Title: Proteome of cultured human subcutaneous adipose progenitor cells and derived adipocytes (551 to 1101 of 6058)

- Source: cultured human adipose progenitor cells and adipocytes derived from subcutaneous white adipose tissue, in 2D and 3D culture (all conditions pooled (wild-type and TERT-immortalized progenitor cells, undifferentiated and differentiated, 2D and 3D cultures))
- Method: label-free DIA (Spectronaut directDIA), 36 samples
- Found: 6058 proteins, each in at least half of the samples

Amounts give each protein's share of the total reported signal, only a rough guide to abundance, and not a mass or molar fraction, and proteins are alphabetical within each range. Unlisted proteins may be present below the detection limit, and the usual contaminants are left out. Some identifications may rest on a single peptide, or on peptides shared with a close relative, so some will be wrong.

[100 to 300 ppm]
- ACAA1 3-ketoacyl-CoA thiolase, peroxisomal
- ACACA Acetyl-CoA carboxylase 1
- ACAD9 Complex I assembly factor ACAD9, mitochondrial
- ACTR1A Alpha-centractin
- ACTR2 Actin-related protein 2
- ADIPOQ Adiponectin
- ADPGK ADP-dependent glucokinase
- AGK Acylglycerol kinase, mitochondrial
- AGPAT2 1-acyl-sn-glycerol-3-phosphate acyltransferase beta
- AHCY Adenosylhomocysteinase
- AHSA1 Activator of 90 kDa heat shock protein ATPase homolog 1
- AIFM2 Ferroptosis suppressor protein 1
- AIMP1 Aminoacyl tRNA synthase complex-interacting multifunctional protein 1
- AIMP2 Aminoacyl tRNA synthase complex-interacting multifunctional protein 2
- AK4 Adenylate kinase 4, mitochondrial
- AKAP12 A-kinase anchor protein 12
- AKR1B1 Aldo-keto reductase family 1 member B1
- AKR7A2 Aflatoxin B1 aldehyde reductase member 2
- ALDH18A1 Delta-1-pyrroline-5-carboxylate synthase
- ALDH1A3 Retinaldehyde dehydrogenase 3
- ALDH4A1 Delta-1-pyrroline-5-carboxylate dehydrogenase, mitochondrial
- ALDH7A1 Alpha-aminoadipic semialdehyde dehydrogenase
- ALDOC Fructose-bisphosphate aldolase C
- ALYREF Isoform of Q86V81, RRM domain-containing protein
- ANP32A Acidic leucine-rich nuclear phosphoprotein 32 family member A
- ANP32B Acidic leucine-rich nuclear phosphoprotein 32 family member B
- ANXA11 Annexin A11
- ANXA13 Annexin A13
- ANXA7 Annexin A7
- AP2A2 AP-2 complex subunit alpha-2
- APEH Acylamino-acid-releasing enzyme
- APEX1 DNA repair nuclease/redox regulator APEX1
- APOL2 Isoform of Q9BQE5, Apolipoprotein L2
- APOOL MICOS complex subunit MIC27
- APRT Adenine phosphoribosyltransferase
- ARHGAP1 Rho GTPase-activating protein 1
- ARL6IP1 ADP-ribosylation factor-like protein 6-interacting protein 1
- ARPC2 Actin-related protein 2/3 complex subunit 2
- ARPC3 Actin-related protein 2/3 complex subunit 3
- ARPC5 Actin-related protein 2/3 complex subunit 5
- ARSA Arylsulfatase A
- ATAD1 Outer mitochondrial transmembrane helix translocase
- ATAD3A ATPase family AAA domain-containing protein 3A
- ATIC Bifunctional purine biosynthesis protein ATIC
- ATL3 Atlastin-3
- ATOX1 Copper transport protein ATOX1
- ATP2A2 Sarcoplasmic/endoplasmic reticulum calcium ATPase 2
- ATP2B4 Plasma membrane calcium-transporting ATPase 4
- ATP5F1D ATP synthase F(1) complex subunit delta, mitochondrial
- ATP5ME ATP synthase F(0) complex subunit e, mitochondrial
- ATP5MG ATP synthase F(0) complex subunit g, mitochondrial
- ATP5PF ATP synthase peripheral stalk subunit F6, mitochondrial
- ATP6V1A V-type proton ATPase catalytic subunit A
- ATP6V1B2 V-type proton ATPase subunit B, brain isoform
- BACC1 BPTF-associated chromatin complex component 1
- BANF1 Barrier-to-autointegration factor
- BLTP2 Bridge-like lipid transfer protein family member 2
- BTF3L4 Transcription factor BTF3 homolog 4
- C19orf12 Protein C19orf12
- CA5B Carbonic anhydrase 5B, mitochondrial
- CALB2 Calretinin
- CAMK2D Calcium/calmodulin-dependent protein kinase type II subunit delta
- CAPG Macrophage-capping protein
- CAPN5 Calpain-5
- CAPZB F-actin-capping protein subunit beta
- CARHSP1 Calcium-regulated heat-stable protein 1
- CARS1 Cysteine--tRNA ligase, cytoplasmic
- CAST Calpastatin
- CAVIN2 Caveolae-associated protein 2
- CCDC47 PAT complex subunit CCDC47
- CD81 CD81 antigen
- CD99 CD99 antigen
- CEP85 Centrosomal protein of 85 kDa
- CES1 Liver carboxylesterase 1
- CHCHD3 MICOS complex subunit MIC19
- CHMP4A Charged multivesicular body protein 4a
- CKMT1A Creatine kinase U-type, mitochondrial
- CLIC1 Chloride intracellular channel protein 1
- CLPP ATP-dependent Clp protease proteolytic subunit, mitochondrial
- CLTA Clathrin light chain A
- CLU Clusterin
- CMBL Carboxymethylenebutenolidase homolog
- CNDP2 Cytosolic non-specific dipeptidase
- CNPY2 Protein canopy homolog 2
- COL18A1 Collagen alpha-1(XVIII) chain
- COL4A1 Collagen alpha-1(IV) chain
- COL4A2 Collagen alpha-2(IV) chain
- COLGALT1 Procollagen galactosyltransferase 1
- COPA Coatomer subunit alpha
- COPB1 Coatomer subunit beta
- COPB2 Coatomer subunit beta'
- COPE Coatomer subunit epsilon
- COPG1 Coatomer subunit gamma-1
- COPS4 COP9 signalosome complex subunit 4
- COPS5 COP9 signalosome complex subunit 5
- COPS6 COP9 signalosome complex subunit 6
- CORO1C Coronin-1C
- COTL1 Coactosin-like protein
- COX6A1 Cytochrome c oxidase subunit 6A1, mitochondrial
- CPM Carboxypeptidase M
- CPNE3 Copine-3
- CPQ Carboxypeptidase Q
- CRK Adapter molecule crk
- CRKL Crk-like protein
- CSAD Cysteine sulfinic acid decarboxylase
- CSNK2A1 Casein kinase II subunit alpha
- CSNK2B Casein kinase II subunit beta
- CTSD Cathepsin D
- CTSZ Cathepsin Z
- CTTN Src substrate cortactin
- CYBRD1 Plasma membrane ascorbate-dependent reductase CYBRD1
- DAP Death-associated protein 1
- DBT Lipoamide acyltransferase component of branched-chain alpha-keto acid dehydrogenase complex, mitochondrial
- DCTN1 Dynactin subunit 1
- DCTN2 Dynactin subunit 2
- DDAH2 Putative hydrolase DDAH2
- DDB1 DNA damage-binding protein 1
- DDOST Dolichyl-diphosphooligosaccharide--protein glycosyltransferase 48 kDa subunit
- DDX1 ATP-dependent RNA helicase DDX1
- DDX17 Probable ATP-dependent RNA helicase DDX17
- DDX21 Nucleolar RNA helicase 2
- DDX39B Spliceosome RNA helicase DDX39B
- DDX3X Isoform of O00571, RNA helicase
- DDX5 Probable ATP-dependent RNA helicase DDX5
- DGAT1 Diacylglycerol O-acyltransferase 1
- DHCR24 Delta(24)-sterol reductase
- DHCR7 7-dehydrocholesterol reductase
- DHRS4 Dehydrogenase/reductase SDR family member 4
- DHX9 ATP-dependent RNA helicase A
- DMAC1 Distal membrane-arm assembly complex protein 1
- DNAJA1 DnaJ homolog subfamily A member 1
- DNAJA2 DnaJ homolog subfamily A member 2
- DNAJB11 DnaJ homolog subfamily B member 11
- DNAJC3 DnaJ homolog subfamily C member 3
- DNM1L Dynamin-1-like protein
- DPP7 Dipeptidyl peptidase 2
- DPYSL3 Dihydropyrimidinase-related protein 3
- DYNC1I2 Cytoplasmic dynein 1 intermediate chain 2
- DYNLL1 Dynein light chain 1, cytoplasmic
- EBP 3-beta-hydroxysteroid-Delta(8),Delta(7)-isomerase
- ECHDC3 Enoyl-CoA hydratase domain-containing protein 3, mitochondrial
- EFTUD2 116 kDa U5 small nuclear ribonucleoprotein component
- EIF1B Eukaryotic translation initiation factor 1b
- EIF2S1 Eukaryotic translation initiation factor 2 subunit 1
- EIF2S3 Eukaryotic translation initiation factor 2 subunit 3
- EIF3E Eukaryotic translation initiation factor 3 subunit E
- EIF3F Eukaryotic translation initiation factor 3 subunit F
- EIF3H Eukaryotic translation initiation factor 3 subunit H
- EIF3I Eukaryotic translation initiation factor 3 subunit I
- EIF4A1 Eukaryotic initiation factor 4A-I
- EIF4EBP1 Eukaryotic translation initiation factor 4E-binding protein 1
- EIF4G1 Eukaryotic translation initiation factor 4 gamma 1
- EIF4H Eukaryotic translation initiation factor 4H
- EIF5B Eukaryotic translation initiation factor 5B
- ELOC Elongin-C
- EMD Emerin
- EMILIN1 EMILIN-1
- ENO2 Gamma-enolase
- ENSG00000262660 ENSG00000262660 readthrough, cDNA FLJ60124, highly similar to Mitochondrial dicarboxylate carrier
- ENY2 Transcription and mRNA export factor ENY2
- EPB41L3 Band 4.1-like protein 3
- ERAP1 Endoplasmic reticulum aminopeptidase 1
- ERGIC1 Endoplasmic reticulum-Golgi intermediate compartment protein 1
- ERO1A ERO1-like protein alpha
- ERP44 Endoplasmic reticulum resident protein 44
- ESD S-formylglutathione hydrolase
- ESYT2 Extended synaptotagmin-2
- ETHE1 Persulfide dioxygenase ETHE1, mitochondrial
- FABP3 Fatty acid-binding protein, heart
- FAHD1 Oxaloacetate tautomerase FAHD1, mitochondrial
- FAHD2A Oxaloacetate tautomerase FAHD2A, mitochondrial
- FAM162A Protein FAM162A
- FAM3C Protein FAM3C
- FAU Ubiquitin-like FUBI-ribosomal protein eS30 fusion protein
- FDPS Farnesyl pyrophosphate synthase
- FHL1 Four and a half LIM domains protein 1
- FKBP10 Peptidyl-prolyl cis-trans isomerase FKBP10
- FKBP11 Peptidyl-prolyl cis-trans isomerase FKBP11
- FKBP3 Peptidyl-prolyl cis-trans isomerase FKBP3
- FKBP5 Peptidyl-prolyl cis-trans isomerase FKBP5
- FKBP9 Peptidyl-prolyl cis-trans isomerase FKBP9
- FLNC Filamin-C
- FMC1 Protein FMC1 homolog
- FSCN1 Fascin
- GALK1 Galactokinase
- GALNT2 Polypeptide N-acetylgalactosaminyltransferase 2
- GART Trifunctional purine biosynthetic protein adenosine-3
- GCN1 Stalled ribosome sensor GCN1
- GET3 ATPase GET3
- GFM1 Elongation factor G, mitochondrial
- GLB1 Beta-galactosidase
- GLRX3 Glutaredoxin-3
- GLRX5 Glutaredoxin-related protein 5, mitochondrial
- GLS Glutaminase kidney isoform, mitochondrial
- GLUL Glutamine synthetase
- GLYCTK Glycerate kinase
- GNAI1 Guanine nucleotide-binding protein G(i) subunit alpha-1
- GNAS Guanine nucleotide-binding protein G(s) subunit alpha isoforms short
- GNG12 Guanine nucleotide-binding protein G(I)/G(S)/G(O) subunit gamma-12
- GOT2 Aspartate aminotransferase, mitochondrial
- GPAM Glycerol-3-phosphate acyltransferase 1, mitochondrial
- GPD1L Glycerol-3-phosphate dehydrogenase 1-like protein
- GPD2 Glycerol-3-phosphate dehydrogenase, mitochondrial
- GPT2 Alanine aminotransferase 2
- GPX4 Phospholipid hydroperoxide glutathione peroxidase GPX4
- GRHPR Glyoxylate reductase/hydroxypyruvate reductase
- GRPEL1 GrpE protein homolog 1, mitochondrial
- GSPT1 Eukaryotic peptide chain release factor GTP-binding subunit ERF3A
- GSTK1 Glutathione S-transferase kappa 1
- GSTM2 Glutathione S-transferase Mu 2
- GSTM3 Glutathione S-transferase Mu 3
- GSTO1 Glutathione S-transferase omega-1
- H1-0 Histone H1.0
- H2AZ1/H2AZ2 Histone H2A.Z
- H2BC5/H2BC4/H2BC18/… Histone H2B type 1-D
- HAPLN1 Hyaluronan and proteoglycan link protein 1
- HDLBP Vigilin
- HERC2 E3 ubiquitin-protein ligase HERC2
- HEXB Beta-hexosaminidase subunit beta
- HINT1 Adenosine 5'-monophosphoramidase HINT1
- HMGA1 High mobility group protein HMG-I/HMG-Y
- HMGCL Hydroxymethylglutaryl-CoA lyase, mitochondrial
- HMOX2 Heme oxygenase 2
- HNRNPA3 Heterogeneous nuclear ribonucleoprotein A3
- HNRNPC Heterogeneous nuclear ribonucleoproteins C1/C2
- HNRNPDL Heterogeneous nuclear ribonucleoprotein D-like
- HNRNPH3 Heterogeneous nuclear ribonucleoprotein H3
- HNRNPL Heterogeneous nuclear ribonucleoprotein L
- HNRNPM Heterogeneous nuclear ribonucleoprotein M
- HNRNPR Heterogeneous nuclear ribonucleoprotein R
- HP1BP3 Heterochromatin protein 1-binding protein 3
- HPGD 15-hydroxyprostaglandin dehydrogenase [NAD(+)]
- HPS5 BLOC-2 complex member HPS5
- IKBIP Inhibitor of nuclear factor kappa-B kinase-interacting protein
- ILVBL 2-hydroxyacyl-CoA lyase 2
- IMPDH2 Inosine-5'-monophosphate dehydrogenase 2
- IPO5 Importin-5
- IQGAP1 Ras GTPase-activating-like protein IQGAP1
- ITGAV Integrin alpha-V
- ITPA Inosine triphosphate pyrophosphatase
- IVD Isovaleryl-CoA dehydrogenase, mitochondrial
- KGD4 Alpha-ketoglutarate dehydrogenase component 4
- KHSRP Far upstream element-binding protein 2
- KIF5B Kinesin-1 heavy chain
- KPNB1 Importin subunit beta-1
- KTN1 Kinectin
- LAMC1 Laminin subunit gamma-1
- LAMP1 Lysosome-associated membrane glycoprotein 1
- LANCL1 Glutathione S-transferase LANCL1
- LARS1 Leucine--tRNA ligase, cytoplasmic
- LASP1 LIM and SH3 domain protein 1
- LIPA Lysosomal acid lipase/cholesteryl ester hydrolase
- LMNB1 Lamin-B1
- LNPK Endoplasmic reticulum junction formation protein lunapark
- LONP1 Isoform of P36776, Lon protease homolog, mitochondrial
- LSM8 U6 snRNA-associated Sm-like protein LSm8
- LYPLAL1 Lysophospholipase-like protein 1
- MANF Mesencephalic astrocyte-derived neurotrophic factor
- MAP1LC3B2/MAP1LC3B Microtubule-associated protein 1 light chain 3 beta 2
- MAPRE1 Microtubule-associated protein RP/EB family member 1
- MAT2A S-adenosylmethionine synthase isoform type-2
- MCAM Cell surface glycoprotein MUC18
- MCEE Methylmalonyl-CoA epimerase, mitochondrial
- MCFD2 Multiple coagulation factor deficiency protein 2
- ME3 NADP-dependent malic enzyme, mitochondrial
- MECR Enoyl-[acyl-carrier-protein] reductase, mitochondrial
- MFGE8 Lactadherin
- MIA2 Melanoma inhibitory activity protein 2
- MMAB Corrinoid adenosyltransferase MMAB
- MMUT Methylmalonyl-CoA mutase, mitochondrial
- MPST 3-mercaptopyruvate sulfurtransferase
- MRE11 Double-strand break repair protein MRE11
- MRPL11 Large ribosomal subunit protein uL11m
- MRPS14 Small ribosomal subunit protein uS14m
- MRPS16 Small ribosomal subunit protein bS16m
- MRPS25 Small ribosomal subunit protein mS25
- MRPS28 Small ribosomal subunit protein bS1m
- MRPS34 Small ribosomal subunit protein mS34
- MRPS35 Small ribosomal subunit protein mS35
- MRPS6 Small ribosomal subunit protein bS6m
- MSRA Mitochondrial peptide methionine sulfoxide reductase
- MT-CO3 Cytochrome c oxidase subunit 3
- MTAP S-methyl-5'-thioadenosine phosphorylase
- MTCH2 Mitochondrial carrier homolog 2
- MTDH Protein LYRIC
- MTREX Exosome RNA helicase MTR4
- MTX2 Metaxin-2
- MVD Diphosphomevalonate decarboxylase
- MVP Major vault protein
- MYDGF Myeloid-derived growth factor
- MYL12B/MYL12A Myosin regulatory light chain 12B
- MYO1C Unconventional myosin-Ic
- MYOF Myoferlin
- NACA Nascent polypeptide-associated complex subunit alpha, muscle-specific form
- NAGK N-acetyl-D-glucosamine kinase
- NDUFA13 NADH dehydrogenase [ubiquinone] 1 alpha subcomplex subunit 13
- NDUFA8 NADH dehydrogenase [ubiquinone] 1 alpha subcomplex subunit 8
- NDUFA9 NADH dehydrogenase [ubiquinone] 1 alpha subcomplex subunit 9, mitochondrial
- NDUFB11 NADH dehydrogenase [ubiquinone] 1 beta subcomplex subunit 11, mitochondrial
- NDUFB4 NADH dehydrogenase [ubiquinone] 1 beta subcomplex subunit 4
- NDUFB6 NADH dehydrogenase [ubiquinone] 1 beta subcomplex subunit 6
- NDUFB7 NADH dehydrogenase [ubiquinone] 1 beta subcomplex subunit 7
- NDUFB9 NADH dehydrogenase [ubiquinone] 1 beta subcomplex subunit 9
- NDUFS1 NADH-ubiquinone oxidoreductase 75 kDa subunit, mitochondrial
- NDUFS3 NADH dehydrogenase [ubiquinone] iron-sulfur protein 3, mitochondrial
- NDUFS8 NADH dehydrogenase [ubiquinone] iron-sulfur protein 8, mitochondrial
- NDUFV1 NADH dehydrogenase [ubiquinone] flavoprotein 1, mitochondrial
- NENF Neudesin
- NFU1 NFU1 iron-sulfur cluster scaffold homolog, mitochondrial
- NIF3L1 NIF3-like protein 1
- NIPSNAP1 Protein NipSnap homolog 1
- NIPSNAP2 Protein NipSnap homolog 2
- NIPSNAP3B Protein NipSnap homolog 3B
- NNT NAD(P) transhydrogenase, mitochondrial
- NONO Non-POU domain-containing octamer-binding protein
- NPTN Neuroplastin
- NSF Vesicle-fusing ATPase
- NT5E 5'-nucleotidase
- NUDT5 ADP-sugar pyrophosphatase
- NUP62 Nuclear pore glycoprotein p62
- OAT Ornithine aminotransferase, mitochondrial
- OPA1 Dynamin-like GTPase OPA1, mitochondrial
- OTUB1 Ubiquitin thioesterase OTUB1
- OXA1L Mitochondrial inner membrane protein OXA1L
- OXCT1 Succinyl-CoA:3-ketoacid coenzyme A transferase 1, mitochondrial
- P3H1 Prolyl 3-hydroxylase 1
- P4HA1 Prolyl 4-hydroxylase subunit alpha-1
- PAFAH1B1 Platelet-activating factor acetylhydrolase IB subunit beta
- PAICS Bifunctional phosphoribosylaminoimidazole carboxylase/phosphoribosylaminoimidazole succinocarboxamide synthetase
- PAK2 Serine/threonine-protein kinase PAK 2
- PCBP1 Poly(rC)-binding protein 1
- PCBP2 Poly(rC)-binding protein 2
- PCCA Propionyl-CoA carboxylase alpha chain, mitochondrial
- PCK2 Phosphoenolpyruvate carboxykinase [GTP], mitochondrial
- PCYT2 Ethanolamine-phosphate cytidylyltransferase
- PDCD6 Programmed cell death protein 6
- PDCD6IP Programmed cell death 6-interacting protein
- PDE3B cGMP-inhibited 3',5'-cyclic phosphodiesterase 3B
- PDIA5 Protein disulfide-isomerase A5
- PDLIM5 PDZ and LIM domain protein 5
- PEA15 Astrocytic phosphoprotein PEA-15
- PEPD Xaa-Pro dipeptidase
- PFKL ATP-dependent 6-phosphofructokinase, liver type
- PHF3 PHD finger protein 3
- PHYH Phytanoyl-CoA dioxygenase, peroxisomal
- PKM Isoform of P14618, Pyruvate kinase
- PLGRKT Plasminogen receptor (KT)
- PLOD1 Procollagen-lysine,2-oxoglutarate 5-dioxygenase 1
- PLOD3 Multifunctional procollagen lysine hydroxylase and glycosyltransferase LH3
- PMPCA Mitochondrial-processing peptidase subunit alpha
- PNPO Pyridoxine-5'-phosphate oxidase
- PON2 Isoform of Q15165, Paraoxonase 2, isoform CRA_a
- POSTN Periostin
- PPA1 Inorganic pyrophosphatase
- PPP2CB Serine/threonine-protein phosphatase 2A catalytic subunit beta isoform
- PPP5C Serine/threonine-protein phosphatase 5
- PRCP Lysosomal Pro-X carboxypeptidase
- PREP Prolyl endopeptidase
- PRKAR1A cAMP-dependent protein kinase type I-alpha regulatory subunit
- PRKAR2A cAMP-dependent protein kinase type II-alpha regulatory subunit
- PRKDC DNA-dependent protein kinase catalytic subunit
- PRPH Peripherin
- PSMA2 Proteasome subunit alpha type-2
- PSMA3 Proteasome subunit alpha type-3
- PSMA7 Proteasome subunit alpha type-7
- PSMB2 Proteasome subunit beta type-2
- PSMB3 Proteasome subunit beta type-3
- PSMB5 Proteasome subunit beta type-5
- PSMB7 Proteasome subunit beta type-7
- PSMC1 26S proteasome regulatory subunit 4
- PSMC2 26S proteasome regulatory subunit 7
- PSMC3 26S proteasome regulatory subunit 6A
- PSMC4 26S proteasome regulatory subunit 6B
- PSMC5 26S proteasome regulatory subunit 8
- PSMC6 26S proteasome regulatory subunit 10B
- PSMD11 26S proteasome non-ATPase regulatory subunit 11
- PSMD12 26S proteasome non-ATPase regulatory subunit 12
- PSMD14 26S proteasome non-ATPase regulatory subunit 14
- PSMD2 26S proteasome non-ATPase regulatory subunit 2
- PSMD5 26S proteasome non-ATPase regulatory subunit 5
- PSMD6 26S proteasome non-ATPase regulatory subunit 6
- PSMD7 26S proteasome non-ATPase regulatory subunit 7
- PSMD8 26S proteasome non-ATPase regulatory subunit 8
- PSME2 Proteasome activator complex subunit 2
- PTGES2 Prostaglandin E synthase 2
- PTRH2 Peptidyl-tRNA hydrolase 2, mitochondrial
- PURA Transcriptional activator protein Pur-alpha
- PYGL Glycogen phosphorylase, liver form
- QARS1 Glutamine--tRNA ligase
- QDPR Dihydropteridine reductase
- RAB10 Ras-related protein Rab-10
- RAB13 Ras-related protein Rab-13
- RAB14 Ras-related protein Rab-14
- RAB18 Ras-related protein Rab-18
- RAB6A Ras-related protein Rab-6A
- RACK1 Small ribosomal subunit protein RACK1
- RAD23A UV excision repair protein RAD23 homolog A
- RAD23B UV excision repair protein RAD23 homolog B
- RALA Ras-related protein Ral-A
- RANBP1 Ran-specific GTPase-activating protein
- RARS1 Arginine--tRNA ligase, cytoplasmic
- RBM8A RNA-binding protein 8A
- RCN2 Reticulocalbin-2
- RDH5 Retinol dehydrogenase 5
- RELA Isoform of Q04206, RHD domain-containing protein
- RER1 Protein RER1
- RHOA Transforming protein RhoA
- RMDN1 Regulator of microtubule dynamics protein 1
- RMDN3 Regulator of microtubule dynamics protein 3
- RPA3 Replication protein A 14 kDa subunit
- RPL11 Large ribosomal subunit protein uL5
- RPL13 Large ribosomal subunit protein eL13
- RPL13A Large ribosomal subunit protein uL13
- RPL15 Large ribosomal subunit protein eL15
- RPL18 Large ribosomal subunit protein eL18
- RPL23 Large ribosomal subunit protein uL14
- RPL27 Large ribosomal subunit protein eL27
- RPL28 Large ribosomal subunit protein eL28
- RPL30 Large ribosomal subunit protein eL30
- RPL34 Large ribosomal subunit protein eL34
- RPL35A Large ribosomal subunit protein eL33
- RPL38 Large ribosomal subunit protein eL38
- RPL4 Large ribosomal subunit protein uL4
- RPN2 Dolichyl-diphosphooligosaccharide--protein glycosyltransferase subunit 2
- RPS13 Small ribosomal subunit protein uS15
- RPS15 Small ribosomal subunit protein uS19
- RPS15A Small ribosomal subunit protein uS8
- RPS16 Small ribosomal subunit protein uS9
- RPS2 Small ribosomal subunit protein uS5
- RPS24 Small ribosomal subunit protein eS24
- RPS28 Small ribosomal subunit protein eS28
- RPS6 Small ribosomal subunit protein eS6
- RPS8 Small ribosomal subunit protein eS8
- RRAS Ras-related protein R-Ras
- RRAS2 Ras-related protein R-Ras2
- RRBP1 Ribosome-binding protein 1
- RTCB RNA-splicing ligase RtcB homolog
- RUVBL1 RuvB-like 1
- RUVBL2 RuvB-like 2
- S100A13 Protein S100-A13
- S100A16 Protein S100-A16
- SACM1L Phosphatidylinositol-3-phosphatase SAC1
- SAMM50 Sorting and assembly machinery component 50 homolog
- SAR1A Small COPII coat GTPase SAR1A
- SARS1 Serine--tRNA ligase, cytoplasmic
- SCRN1 Secernin-1
- SDC2 Syndecan-2
- SDCBP Syntenin-1
- SDHAF4 Succinate dehydrogenase assembly factor 4, mitochondrial
- SEC22B Vesicle-trafficking protein SEC22b
- SEC23A Protein transport protein Sec23A
- SEC61B Protein transport protein Sec61 subunit beta
- SEPTIN11 Septin-11
- SEPTIN2 Septin-2
- SEPTIN7 Septin-7
- SERPINB6 Serpin B6
- SF3B2 Splicing factor 3B subunit 2
- SFXN1 Sideroflexin-1
- SFXN3 Sideroflexin-3
- SH3BGRL3 SH3 domain-binding glutamic acid-rich-like protein 3
- SIGMAR1 Sigma non-opioid intracellular receptor 1
- SLC25A11 Mitochondrial 2-oxoglutarate/malate carrier protein
- SLC25A20 Mitochondrial carnitine/acylcarnitine carrier protein
- SLC25A24 Mitochondrial adenyl nucleotide antiporter SLC25A24
- SLC25A4 ADP/ATP translocase 1
- SLC27A1 Long-chain fatty acid transport protein 1
- SLC2A4 Solute carrier family 2, facilitated glucose transporter member 4
- SLC35A4 SLC35A4 upstream open reading frame protein
- SLIRP SRA stem-loop-interacting RNA-binding protein, mitochondrial
- SMARCB1 SWI/SNF-related matrix-associated actin-dependent regulator of chromatin subfamily B member 1
- SND1 Staphylococcal nuclease domain-containing protein 1
- SNTB2 Beta-2-syntrophin
- SNU13 Isoform of P55769, Ribonucloprotein
- SNX3 Sorting nexin-3
- SP100 Nuclear autoantigen Sp-100
- SPCS1 Isoform of Q9Y6A9, Microsomal signal peptidase 12 kDa subunit
- SPCS3 Signal peptidase complex subunit 3
- SPR Sepiapterin reductase
- SPRYD4 SPRY domain-containing protein 4
- SRI Sorcin
- SRM Spermidine synthase
- SRP54 Signal recognition particle subunit SRP54
- SRP72 Signal recognition particle subunit SRP72
- SRP9 Signal recognition particle 9 kDa protein
- SRSF1 Serine/arginine-rich splicing factor 1
- SRSF3 Serine/arginine-rich splicing factor 3
- SRSF4 Serine/arginine-rich splicing factor 4
- SRSF7 Serine/arginine-rich splicing factor 7
- STAT1 Signal transducer and activator of transcription 1-alpha/beta
- STAT3 Signal transducer and activator of transcription 3
- STAT5A Signal transducer and activator of transcription 5A
- STBD1 Starch-binding domain-containing protein 1
- STIM1 Stromal interaction molecule 1
- STX12 Syntaxin-12
- SUCLA2 Succinate--CoA ligase [ADP-forming] subunit beta, mitochondrial
- SUMF2 Inactive C-alpha-formylglycine-generating enzyme 2
- SUMO1 Small ubiquitin-related modifier 1
- TAGLN2 Transgelin-2
- TBCA Tubulin-specific chaperone A
- TCP1 T-complex protein 1 subunit alpha
- TIMM10 Mitochondrial import inner membrane translocase subunit Tim10
- TIMM44 Mitochondrial import inner membrane translocase subunit TIM44
- TIMM8B Mitochondrial import inner membrane translocase subunit Tim8 B
- TIMM9 Mitochondrial import inner membrane translocase subunit Tim9
- TLN1 Talin-1
- TLN2 Talin-2
- TMED5 Transmembrane emp24 domain-containing protein 5
- TMEM126A Transmembrane protein 126A
- TMEM256 Transmembrane protein 256
- TMSB10 Thymosin beta-10
- TMX3 Protein disulfide-isomerase TMX3
- TNS1 Isoform of Q9HBL0, Tensin-1
- TOMM20 Mitochondrial import receptor subunit TOM20 homolog
- TOMM5 Mitochondrial import receptor subunit TOM5 homolog
- TOMM70 Mitochondrial import receptor subunit TOM70
- TP53I3 Quinone oxidoreductase PIG3
- TPM1 Tropomyosin alpha-1 chain
- TPM2 Tropomyosin beta chain
- TPP1 Tripeptidyl-peptidase 1
- TRMT10C tRNA methyltransferase 10 homolog C
- TTLL12 Tubulin--tyrosine ligase-like protein 12
- TUBB2A Tubulin beta-2A chain
- TUBB3 Tubulin beta-3 chain
- TUBB6 Tubulin beta-6 chain
- TWF2 Twinfilin-2
- TXNDC12 Thioredoxin domain-containing protein 12
- TXNRD1 Thioredoxin reductase 1, cytoplasmic
- UBA1 Ubiquitin-like modifier-activating enzyme 1
- UBE2I SUMO-conjugating enzyme UBC9
- UBE2N Ubiquitin-conjugating enzyme E2 N
- UBQLN1 Ubiquilin-1
- UBXN1 UBX domain-containing protein 1
- UCHL1 Ubiquitin carboxyl-terminal hydrolase isozyme L1
- UFM1 Ubiquitin-fold modifier 1
- UGDH UDP-glucose 6-dehydrogenase
- UGGT1 UDP-glucose:glycoprotein glucosyltransferase 1
- UQCRC1 Cytochrome b-c1 complex subunit 1, mitochondrial
- UQCRFS1 Cytochrome b-c1 complex subunit Rieske, mitochondrial
- UROD Uroporphyrinogen decarboxylase
- USP5 Ubiquitin carboxyl-terminal hydrolase 5
- UTRN Utrophin
- VAMP2 Vesicle-associated membrane protein 2
- VAPA Vesicle-associated membrane protein-associated protein A
- VAPB Vesicle-associated membrane protein-associated protein B/C
- VARS1 Valine--tRNA ligase
- VPS35 Vacuolar protein sorting-associated protein 35
- XPO1 Exportin-1
- XRCC5 X-ray repair cross-complementing protein 5
- XRCC6 X-ray repair cross-complementing protein 6
- YARS1 Tyrosine--tRNA ligase, cytoplasmic
- ZFYVE19 Abscission/NoCut checkpoint regulator